Title: LPU83_3246 (Multidrug resistance protein mdtA Multidrug transporter mdtA), Rhizobium favelukesii

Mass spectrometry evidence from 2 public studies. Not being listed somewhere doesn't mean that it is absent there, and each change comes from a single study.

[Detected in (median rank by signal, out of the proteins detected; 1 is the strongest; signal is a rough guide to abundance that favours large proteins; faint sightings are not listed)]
- cultured cells — rank 1200 of 3300 (1 study)

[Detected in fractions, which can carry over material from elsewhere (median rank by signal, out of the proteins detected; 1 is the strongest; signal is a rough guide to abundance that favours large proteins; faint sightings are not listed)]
- cultured cells, cytosol — rank 420 of 1800 (1 study)
- cultured cells, membranes — rank 770 of 2800 (1 study)